Rpgr (X-linked retinitis pigmentosa GTPase regulator), Rattus norvegicus

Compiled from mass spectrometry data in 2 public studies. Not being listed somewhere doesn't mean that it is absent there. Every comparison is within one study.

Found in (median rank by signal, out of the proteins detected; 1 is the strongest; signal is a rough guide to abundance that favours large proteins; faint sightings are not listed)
• testis — rank 2000 of 5600 (1 study)
• spermatids — rank 2200 of 4200 (1 study)

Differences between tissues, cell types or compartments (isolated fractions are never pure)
• Rattus norvegicus; testis vs kidney: quantified only in testis (n=4)